**yndB (Uncharacterized protein YndB) in Bacillus subtilis [O31806]**

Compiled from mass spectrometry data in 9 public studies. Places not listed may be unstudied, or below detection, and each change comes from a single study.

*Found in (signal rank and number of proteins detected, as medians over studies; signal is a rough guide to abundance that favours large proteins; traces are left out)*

spores and germinating cells [#240 of 1500 (1 study)]
spores [#430 of 1300 (1 study)]
cultured cells [#560 of 1700 (6 studies, 420 to 930)]
pellicle biofilm [#880 of 2500 (1 study)]